== ARL6IP1 ADP ribosylation factor like GTPase 6 interacting protein 1, Bos taurus ==

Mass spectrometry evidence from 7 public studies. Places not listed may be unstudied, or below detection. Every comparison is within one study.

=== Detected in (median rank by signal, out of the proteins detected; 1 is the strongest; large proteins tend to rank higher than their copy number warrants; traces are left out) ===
  cumulus cells — #590 of 2100 (1 study)
  granulosa cells — #940 of 4100 (1 study)
  corpus luteum — #930 of 1700 (1 study)
  blastocyst — #1100 of 2300 (1 study)
  cerebral cortex — #850 of 1200 (1 study)
  myoblasts — #1800 of 4800 (1 study)
  kidney — #2000 of 5200 (1 study)